Oryctolagus cuniculus GTP:AMP phosphotransferase AK3, mitochondrial (AK3)

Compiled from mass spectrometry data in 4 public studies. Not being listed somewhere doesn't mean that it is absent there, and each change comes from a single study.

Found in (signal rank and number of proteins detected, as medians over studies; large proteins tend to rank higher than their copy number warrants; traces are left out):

heart left ventricle — no. 120 of 4300 (1 study)
liver — no. 340 of 800 (3 studies, 340 to 620)
liver (Oryctolagus cuniculus with Rabbit haemorrhagic disease virus) — no. 540 of 1200 (1 study)